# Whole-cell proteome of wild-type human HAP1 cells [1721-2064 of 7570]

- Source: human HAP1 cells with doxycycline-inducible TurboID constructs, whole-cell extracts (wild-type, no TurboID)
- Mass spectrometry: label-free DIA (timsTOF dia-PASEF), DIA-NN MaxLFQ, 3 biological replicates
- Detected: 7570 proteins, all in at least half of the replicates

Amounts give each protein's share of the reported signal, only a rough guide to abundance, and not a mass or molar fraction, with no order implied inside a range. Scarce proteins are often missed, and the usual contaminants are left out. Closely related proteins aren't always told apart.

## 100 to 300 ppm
Gene name	Protein
AASS	Alpha-aminoadipic semialdehyde synthase, mitochondrial
ADK	Adenosine kinase
AGPS	Alkyldihydroxyacetonephosphate synthase, peroxisomal
AKR7A2	Aflatoxin B1 aldehyde reductase member 2
AKT1S1	Proline-rich AKT1 substrate 1
BPNT2	Golgi-resident adenosine 3',5'-bisphosphate 3'-phosphatase
CKS1B	Cyclin-dependent kinases regulatory subunit 1
CLPP	ATP-dependent Clp protease proteolytic subunit, mitochondrial
CPSF3	Cleavage and polyadenylation specificity factor subunit 3
DNMT1	DNA (cytosine-5)-methyltransferase 1
DNTTIP2	Deoxynucleotidyltransferase terminal-interacting protein 2
EDC3	Enhancer of mRNA-decapping protein 3
FAM98A	Protein FAM98A
GFM1	Elongation factor G, mitochondrial
HMOX2	Heme oxygenase 2
HSPA14	Heat shock 70 kDa protein 14
ITGA4	Integrin alpha-4
KPNA1	Importin subunit alpha-5
LAS1L	Ribosomal biogenesis protein LAS1L
MRE11	Double-strand break repair protein MRE11
NIPSNAP1	Protein NipSnap homolog 1
NT5DC1	5'-nucleotidase domain-containing protein 1
NUP43	Nucleoporin Nup43
NUP58	Nucleoporin p58/p45
NUP88	Nuclear pore complex protein Nup88
OGA	Protein O-GlcNAcase
OTULIN	Ubiquitin thioesterase otulin
PLEC	Plectin
PLOD3	Multifunctional procollagen lysine hydroxylase and glycosyltransferase LH3
POLR1E	DNA-directed RNA polymerase I subunit RPA49
PPIG	Peptidyl-prolyl cis-trans isomerase G
PUM3	Pumilio homolog 3
PYCR1	Pyrroline-5-carboxylate reductase 1, mitochondrial
RAD50	DNA repair protein RAD50
SLK	STE20-like serine/threonine-protein kinase
SUCLG2	Succinate--CoA ligase [GDP-forming] subunit beta, mitochondrial
TPX2	Targeting protein for Xklp2
TUBGCP3	Gamma-tubulin complex component 3
UBQLN2	Ubiquilin-2
UQCRC1	Cytochrome b-c1 complex subunit 1, mitochondrial
ZFAND5	AN1-type zinc finger protein 5
ZRANB2	Zinc finger Ran-binding domain-containing protein 2

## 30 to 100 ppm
Gene	Protein name
AAMP	Angio-associated migratory cell protein
AATF	Protein AATF
ABCD3	ATP-binding cassette sub-family D member 3
ABI1	Abl interactor 1
ACAA1	3-ketoacyl-CoA thiolase, peroxisomal
ACO1	Cytoplasmic aconitate hydratase
ACOT9	Acyl-coenzyme A thioesterase 9, mitochondrial
ACOX1	Peroxisomal acyl-coenzyme A oxidase 1
ADD3	Gamma-adducin
ADNP	Activity-dependent neuroprotector homeobox protein
AGFG1	Arf-GAP domain and FG repeat-containing protein 1
AKAP1	A-kinase anchor protein 1, mitochondrial
ALDH3A2	Aldehyde dehydrogenase family 3 member A2
AMPD2	AMP deaminase 2
ANAPC7	Anaphase-promoting complex subunit 7
ANLN	Anillin
AP3M1	AP-3 complex subunit mu-1
AP3S1	AP-3 complex subunit sigma-1
ARFGAP2	ADP-ribosylation factor GTPase-activating protein 2
ARFGEF1	Brefeldin A-inhibited guanine nucleotide-exchange protein 1
ARHGEF1	Rho guanine nucleotide exchange factor 1
ARHGEF2	Rho guanine nucleotide exchange factor 2
ARID3B	AT-rich interactive domain-containing protein 3B
ARRDC1	Arrestin domain-containing protein 1
ASRGL1	Isoaspartyl peptidase/L-asparaginase
ASS1	Argininosuccinate synthase
ATAD3B	ATPase family AAA domain-containing protein 3B
ATL3	Atlastin-3
AURKB	Aurora kinase B
B2M	Beta-2-microglobulin
BMS1	Ribosome biogenesis protein BMS1 homolog
BST2	Bone marrow stromal antigen 2
BUD31	Protein BUD31 homolog
C11orf54	Ester hydrolase C11orf54
CAB39	Calcium-binding protein 39
CASP3	Caspase-3
CBR3	Carbonyl reductase [NADPH] 3
CCDC47	PAT complex subunit CCDC47
CDC20	Cell division cycle protein 20 homolog
CDC73	Parafibromin
CDK5RAP3	CDK5 regulatory subunit-associated protein 3
CEP43	Centrosomal protein 43
CHMP3	Charged multivesicular body protein 3
CHMP5	Charged multivesicular body protein 5
CHRAC1	Chromatin accessibility complex protein 1
CISD1	CDGSH iron-sulfur domain-containing protein 1
CLIP1	CAP-Gly domain-containing linker protein 1
CMC1	COX assembly mitochondrial protein homolog
CNOT1	CCR4-NOT transcription complex subunit 1
CNP	2',3'-cyclic-nucleotide 3'-phosphodiesterase
COPG2	Coatomer subunit gamma-2
COPS8	COP9 signalosome complex subunit 8
CORO7	Coronin-7
CPSF1	Cleavage and polyadenylation specificity factor subunit 1
CPSF2	Cleavage and polyadenylation specificity factor subunit 2
CPT2	Carnitine O-palmitoyltransferase 2, mitochondrial
CRK	Adapter molecule crk
CRYZ	Quinone oxidoreductase
CSNK2A2	Casein kinase II subunit alpha'
CSRP2	Cysteine and glycine-rich protein 2
CTBP2	C-terminal-binding protein 2
CTNNB1	Catenin beta-1
CTPS2	CTP synthase 2
CYRIB	CYFIP-related Rac1 interactor B
DCTN3	Dynactin subunit 3
DDX19A	ATP-dependent RNA helicase DDX19A
DDX20	Probable ATP-dependent RNA helicase DDX20
DDX51	ATP-dependent RNA helicase DDX51
DDX54	ATP-dependent RNA helicase DDX54
DHCR7	7-dehydrocholesterol reductase
DHX16	Pre-mRNA-splicing factor ATP-dependent RNA helicase DHX16
DHX38	Pre-mRNA-splicing factor ATP-dependent RNA helicase PRP16
DIAPH3	Protein diaphanous homolog 3
DNAJA3	DnaJ homolog subfamily A member 3, mitochondrial
DPF2	Zinc finger protein ubi-d4
DRAP1	Dr1-associated corepressor
DUSP3	Dual specificity protein phosphatase 3
DUSP9	Dual specificity protein phosphatase 9
EED	Polycomb protein EED
EFL1	Elongation factor-like GTPase 1
ELP1	Elongator complex protein 1
EMC1	ER membrane protein complex subunit 1
ERO1A	ERO1-like protein alpha
EXOSC8	Exosome complex component RRP43
FAF1	FAS-associated factor 1
FANCI	Fanconi anemia group I protein
FKBP5	Peptidyl-prolyl cis-trans isomerase FKBP5
FLII	Protein flightless-1 homolog
FLOT1	Flotillin-1
FNTA	Protein farnesyltransferase/geranylgeranyltransferase type-1 subunit alpha
FTSJ3	pre-rRNA 2'-O-ribose RNA methyltransferase FTSJ3
GABARAPL2	Gamma-aminobutyric acid receptor-associated protein-like 2
GINS2	DNA replication complex GINS protein PSF2
GLMN	Glomulin
GNAI3	Guanine nucleotide-binding protein G(i) subunit alpha-3
GNL1	Guanine nucleotide-binding protein-like 1
GOLGA2	Golgin subfamily A member 2
GPHN	Gephyrin
GPX7	Glutathione peroxidase 7
GTF3C4	General transcription factor 3C polypeptide 4
GTF3C5	General transcription factor 3C polypeptide 5
GTPBP1	GTP-binding protein 1
HBS1L	HBS1-like protein
HDAC1	Histone deacetylase 1
HEATR1	HEAT repeat-containing protein 1
HECTD1	E3 ubiquitin-protein ligase HECTD1
HEXB	Beta-hexosaminidase subunit beta
HGS	Hepatocyte growth factor-regulated tyrosine kinase substrate
HMBS	Porphobilinogen deaminase
HMGN2	Non-histone chromosomal protein HMG-17
HNRNPLL	Heterogeneous nuclear ribonucleoprotein L-like
HPS6	BLOC-2 complex member HPS6
HSP90AA4P	Putative heat shock protein HSP 90-alpha A4
IDH3G	Isocitrate dehydrogenase [NAD] subunit gamma, mitochondrial
ILK	Scaffold protein ILK
ILKAP	Integrin-linked kinase-associated serine/threonine phosphatase 2C
IMP3	U3 small nucleolar ribonucleoprotein protein IMP3
IMPA1	Inositol monophosphatase 1
INTS1	Integrator complex subunit 1
INTS3	Integrator complex subunit 3
ISOC1	Isochorismatase domain-containing protein 1
ITGB1	Integrin beta-1
ITM2B	Integral membrane protein 2B
ITM2C	Integral membrane protein 2C
KANK1	KN motif and ankyrin repeat domain-containing protein 1
KDM1A	Lysine-specific histone demethylase 1A
KIF20A	Kinesin-like protein KIF20A
KIF22	Kinesin-like protein KIF22
KLC2	Kinesin light chain 2
KLHL42	Kelch-like protein 42
KNSTRN	Small kinetochore-associated protein
LAMTOR2	Ragulator complex protein LAMTOR2
LARP4B	La-related protein 4B
LIG1	DNA ligase 1
LMAN2	Vesicular integral-membrane protein VIP36
LRRFIP1	Leucine-rich repeat flightless-interacting protein 1
LRSAM1	E3 ubiquitin-protein ligase LRSAM1
LSG1	Large subunit GTPase 1 homolog
LSM12	Protein LSM12
LSS	Lanosterol synthase
LTV1	Protein LTV1 homolog
MAGED2	Melanoma-associated antigen D2
MBD3	Methyl-CpG-binding domain protein 3
MCMBP	Mini-chromosome maintenance complex-binding protein
MDN1	Midasin
METAP2	Methionine aminopeptidase 2
MLH1	DNA mismatch repair protein Mlh1
MPHOSPH10	U3 small nucleolar ribonucleoprotein protein MPP10
MRPL11	Large ribosomal subunit protein uL11m
MRPL46	Large ribosomal subunit protein mL46
MRPS7	Small ribosomal subunit protein uS7m
MSI1	RNA-binding protein Musashi homolog 1
MTA1	Metastasis-associated protein MTA1
MTHFS	5-formyltetrahydrofolate cyclo-ligase
MTX2	Metaxin-2
NAA25	N-alpha-acetyltransferase 25, NatB auxiliary subunit
NDC80	Kinetochore protein NDC80 homolog
NDUFA12	NADH dehydrogenase [ubiquinone] 1 alpha subcomplex subunit 12
NDUFAF2	NADH dehydrogenase [ubiquinone] 1 alpha subcomplex assembly factor 2
NDUFB11	NADH dehydrogenase [ubiquinone] 1 beta subcomplex subunit 11, mitochondrial
NDUFS2	NADH dehydrogenase [ubiquinone] iron-sulfur protein 2, mitochondrial
NDUFS7	NADH dehydrogenase [ubiquinone] iron-sulfur protein 7, mitochondrial
NKRF	NF-kappa-B-repressing factor
NLE1	Notchless protein homolog 1
NNT	NAD(P) transhydrogenase, mitochondrial
NOB1	RNA-binding protein NOB1
NOL10	Nucleolar protein 10
NOL7	U3 small nucleolar RNA-associated protein NOL7
NUBP2	Cytosolic Fe-S cluster assembly factor NUBP2
NUCB1	Nucleobindin-1
NUCB2	Nucleobindin-2
NUDCD1	NudC domain-containing protein 1
NUDT12	NAD-capped RNA hydrolase NUDT12
NUP188	Nucleoporin NUP188
NUP54	Nucleoporin p54
OPA1	Dynamin-like GTPase OPA1, mitochondrial
OSBPL11	Oxysterol-binding protein-related protein 11
OSBPL9	Oxysterol-binding protein-related protein 9
PARN	Poly(A)-specific ribonuclease PARN
PDCD2L	Programmed cell death protein 2-like
PDLIM7	PDZ and LIM domain protein 7
PEF1	Peflin
PELO	Protein pelota homolog
PELP1	Proline-, glutamic acid- and leucine-rich protein 1
PFKL	ATP-dependent 6-phosphofructokinase, liver type
PGM1	Phosphoglucomutase-1
PGP	Glycerol-3-phosphate phosphatase
PLCG1	1-phosphatidylinositol 4,5-bisphosphate phosphodiesterase gamma-1
PLEKHA5	Pleckstrin homology domain-containing family A member 5
PMPCA	Mitochondrial-processing peptidase subunit alpha
POLA2	DNA polymerase alpha subunit B
POLR1D	DNA-directed RNA polymerases I and III subunit RPAC2
POLR2A	DNA-directed RNA polymerase II subunit RPB1
POLR2H	DNA-directed RNA polymerases I, II, and III subunit RPABC3
PPAN	Suppressor of SWI4 1 homolog
PPME1	Protein phosphatase methylesterase 1
PPP2R1B	Serine/threonine-protein phosphatase 2A 65 kDa regulatory subunit A beta isoform
PPP2R5C	Serine/threonine-protein phosphatase 2A 56 kDa regulatory subunit gamma isoform
PPP3R1	Calcineurin subunit B type 1
PPP4R1	Serine/threonine-protein phosphatase 4 regulatory subunit 1
PPP4R2	Serine/threonine-protein phosphatase 4 regulatory subunit 2
PPP4R3A	Serine/threonine-protein phosphatase 4 regulatory subunit 3A
PPP6C	Serine/threonine-protein phosphatase 6 catalytic subunit
PRC1	Protein regulator of cytokinesis 1
PRIM2	DNA primase large subunit
PRKCA	Protein kinase C alpha type
PRMT3	Protein arginine N-methyltransferase 3
PSMG3	Proteasome assembly chaperone 3
PTBP2	Polypyrimidine tract-binding protein 2
PUM1	Pumilio homolog 1
PUS1	Pseudouridylate synthase 1 homolog
PWP1	Periodic tryptophan protein 1 homolog
RAB21	Ras-related protein Rab-21
RAB3GAP2	Rab3 GTPase-activating protein non-catalytic subunit
RABL6	Rab-like protein 6
RAD21	Double-strand-break repair protein rad21 homolog
RAD54B	DNA repair and recombination protein RAD54B
RAP1GDS1	Rap1 GTPase-GDP dissociation stimulator 1
RAVER1	Ribonucleoprotein PTB-binding 1
RB1	Retinoblastoma-associated protein
RBM10	RNA-binding protein 10
RBM12B	RNA-binding protein 12B
RELA	Transcription factor p65
REXO2	Oligoribonuclease, mitochondrial
RFC3	Replication factor C subunit 3
RIDA	2-iminobutanoate/2-iminopropanoate deaminase
RMDN1	Regulator of microtubule dynamics protein 1
RP2	Protein XRP2
RPF2	Ribosome production factor 2 homolog
RTF2	Replication termination factor 2
S100A6	Protein S100-A6
SAMHD1	Deoxynucleoside triphosphate triphosphohydrolase SAMHD1
SART3	Spliceosome associated factor 3, U4/U6 recycling protein
SDAD1	Protein SDA1 homolog
SDF2L1	Stromal cell-derived factor 2-like protein 1
SDF4	45 kDa calcium-binding protein
SEC22B	Vesicle-trafficking protein SEC22b
SELENOF	Selenoprotein F
SENP3	Sentrin-specific protease 3
SEPTIN8	Septin-8
SFSWAP	Splicing factor, suppressor of white-apricot homolog
SIN3A	Paired amphipathic helix protein Sin3a
SKIC3	Superkiller complex protein 3
SLC25A11	Mitochondrial 2-oxoglutarate/malate carrier protein
SLC2A1	Solute carrier family 2, facilitated glucose transporter member 1
SLC4A1AP	Kanadaptin
SLC7A5	Large neutral amino acids transporter small subunit 1
SMARCAD1	SWI/SNF-related matrix-associated actin-dependent regulator of chromatin subfamily A containing DEAD/H box 1
SMARCB1	SWI/SNF-related matrix-associated actin-dependent regulator of chromatin subfamily B member 1
SMARCE1	SWI/SNF-related matrix-associated actin-dependent regulator of chromatin subfamily E member 1
SMG6	Telomerase-binding protein EST1A
SNAP23	Synaptosomal-associated protein 23
SNX17	Sorting nexin-17
SORBS3	Vinexin
SORD	Sorbitol dehydrogenase
SPECC1	Cytospin-B
SRPK1	SRSF protein kinase 1
STRN	Striatin
STRN3	Striatin-3
STT3A	Dolichyl-diphosphooligosaccharide--protein glycosyltransferase subunit STT3A
SUMF2	Inactive C-alpha-formylglycine-generating enzyme 2
SUPT5H	Transcription elongation factor SPT5
SUPT6H	Transcription elongation factor SPT6
TAB1	TGF-beta-activated kinase 1 and MAP3K7-binding protein 1
TAX1BP3	Tax1-binding protein 3
TBCC	Tubulin-specific chaperone C
THOC1	THO complex subunit 1
THOP1	Thimet oligopeptidase
TIAL1	Nucleolysin TIAR
TKFC	Triokinase/FMN cyclase
TMED2	Transmembrane emp24 domain-containing protein 2
TMEM109	Voltage-gated monoatomic cation channel TMEM109
TMEM263	Transmembrane protein 263
TNPO2	Transportin-2
TOLLIP	Toll-interacting protein
TOMM70	Mitochondrial import receptor subunit TOM70
TRAPPC4	Trafficking protein particle complex subunit 4
TRIM22	E3 ubiquitin-protein ligase TRIM22
TXNL4A	Thioredoxin-like protein 4A
UBAP2	Ubiquitin-associated protein 2
UBE2G2	Ubiquitin-conjugating enzyme E2 G2
UBE2H	Ubiquitin-conjugating enzyme E2 H
UBE3A	Ubiquitin-protein ligase E3A
UBQLN1	Ubiquilin-1
UCKL1	Uridine-cytidine kinase-like 1
UQCRC2	Cytochrome b-c1 complex subunit 2, mitochondrial
UROD	Uroporphyrinogen decarboxylase
USP48	Ubiquitin carboxyl-terminal hydrolase 48
UTP6	U3 small nucleolar RNA-associated protein 6 homolog
UVRAG	UV radiation resistance-associated gene protein
VAPB	Vesicle-associated membrane protein-associated protein B/C
VPS13C	Intermembrane lipid transfer protein VPS13C
VPS4B	Vacuolar protein sorting-associated protein 4B
WTAP	Pre-mRNA-splicing regulator WTAP
XAB2	Pre-mRNA-splicing factor SYF1
XRN1	5'-3' exoribonuclease 1
ZMPSTE24	CAAX prenyl protease 1 homolog
ZMYM3	Zinc finger MYM-type protein 3
ZNF106	Zinc finger protein 106
ZNF428	Zinc finger protein 428
ZNF462	Zinc finger protein 462
ZW10	Centromere/kinetochore protein zw10 homolog